## tgm3l.2 (Transglutaminase 3 like, gene 2) in Xenopus tropicalis [A0A803JY64]

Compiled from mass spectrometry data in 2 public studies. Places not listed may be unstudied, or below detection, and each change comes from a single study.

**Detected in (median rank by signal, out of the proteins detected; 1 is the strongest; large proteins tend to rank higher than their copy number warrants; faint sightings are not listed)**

- toe tip with claw: no. 540 of 2100 (1 study)
- toe tip: no. 830 of 2300 (1 study)
- back skin: no. 1100 of 2100 (1 study)

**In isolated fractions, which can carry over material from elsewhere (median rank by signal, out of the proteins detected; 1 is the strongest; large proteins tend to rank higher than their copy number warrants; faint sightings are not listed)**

- skin, stratum corneum: no. 310 of 1200 (1 study)

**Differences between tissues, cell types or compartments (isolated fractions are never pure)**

- clawed inner toe tips vs back skin — Xenopus tropicalis — 4.4× higher (n=3)